PI 18:1_18:3

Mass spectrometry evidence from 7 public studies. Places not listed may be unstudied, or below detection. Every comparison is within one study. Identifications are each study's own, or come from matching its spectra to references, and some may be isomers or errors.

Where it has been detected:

• left ventricle (Homo sapiens)  2 studies
• aerial parts (Arabidopsis thaliana)  1 study
• skeletal muscle (Danio rerio)  1 study
• liver (Mus musculus)  1 study
• spleen (Myotis lucifugus)  1 study
• spleen (Myotis lucifugus with Pseudogymnoascus destructans)  1 study
• white adipose tissue (Myotis lucifugus)  1 study
• aerial parts (Oryza sativa)  1 study
• aerial parts (Solanum melongena)  1 study